Bile acids in plasma of wild-type mice on a low-fat diet

Male and female wild-type mice ate a low-fat control diet (6% of calories from fat) for 8 weeks from 28 days of age. Plasma from cardiac blood was analysed for a targeted panel of bile acids by reversed-phase LC-MS in negative ion mode. These mice served as controls in a study of the Down syndrome model Dp16.

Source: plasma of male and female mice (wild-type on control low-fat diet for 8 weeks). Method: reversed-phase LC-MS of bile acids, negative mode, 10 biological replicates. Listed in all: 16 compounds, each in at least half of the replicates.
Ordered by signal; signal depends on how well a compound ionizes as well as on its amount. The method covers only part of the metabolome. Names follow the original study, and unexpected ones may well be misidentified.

Molecule	Found in
Tauromuricholic acid	10/10
Taurocholic acid	10/10
Cholic acid	10/10
Tauroursodeoxycholic acid	10/10
Taurochenodeoxycholic acid	10/10
Taurodeoxycholic acid	10/10
Muricholic acid	10/10
Deoxycholic acid	10/10
Glycocholic acid	8/10
Taurolithocholic acid	9/10
Ursodeoxycholic acid	10/10
Glycochenodeoxycholic acid	8/10
Glycoursodeoxycholic acid	5/10
Glycolithocholic acid	10/10
Glycodeoxycholic acid	10/10
Lithocholic acid	8/10

Taurine-conjugated tauromuricholic and taurocholic acids gave by far the strongest signals. This fits mouse physiology: muricholic acids are major primary bile acids in mice, and mice conjugate bile acids almost entirely with taurine, so glycine conjugates appear only at trace levels.